N-terminal asparagine amidase (NTAN1) in Bos taurus

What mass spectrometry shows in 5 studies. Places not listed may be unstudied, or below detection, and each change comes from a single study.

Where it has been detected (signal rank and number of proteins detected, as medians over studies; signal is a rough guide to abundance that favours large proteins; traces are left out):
  MDBK cells: no. 1100 of 3100 (1 study)
  MDBK cells (Bos taurus with Caprine alphaherpesvirus 1): no. 1200 of 3100 (1 study)
  submandibular gland: no. 1400 of 3100 (1 study)
  myoblasts: no. 2000 of 4800 (1 study)
  kidney: no. 2400 of 5200 (1 study)
  granulosa cells: no. 2700 of 4100 (1 study)